## Serine-free versus serine-replete medium in activated mouse CD8+ T cells

Wild-type mouse CD8+ T cells were activated with anti-CD3 and anti-CD28 for 24 hours, either in normal medium or in medium lacking serine, and their intracellular metabolites were measured by targeted LC-MS/MS. Serine is a major donor of one-carbon units, which purine synthesis needs to convert AICAR onward to IMP.

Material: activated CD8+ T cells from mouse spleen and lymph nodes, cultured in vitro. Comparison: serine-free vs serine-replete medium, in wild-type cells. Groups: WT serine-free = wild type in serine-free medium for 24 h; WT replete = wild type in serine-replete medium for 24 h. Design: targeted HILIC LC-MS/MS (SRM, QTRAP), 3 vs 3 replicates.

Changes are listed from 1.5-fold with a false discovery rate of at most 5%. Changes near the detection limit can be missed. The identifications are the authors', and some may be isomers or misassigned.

Of 141 compounds compared, 2 were higher and 3 lower in “WT serine-free” than in “WT replete”.

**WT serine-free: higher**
AICAR; 6.4-fold
Spermidine; 2.1-fold

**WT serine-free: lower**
N-Acetylglutamic acid; 18-fold
Phosphoserine; 8.1-fold
Serine; 3.9-fold

Serine itself and the serine-synthesis intermediate phosphoserine are lower without serine in the medium. AICAR, the purine intermediate that needs a folate-bound one-carbon unit for the next step, accumulates. This fits a shortage of serine-derived one-carbon units. N-acetylglutamic acid also drops sharply.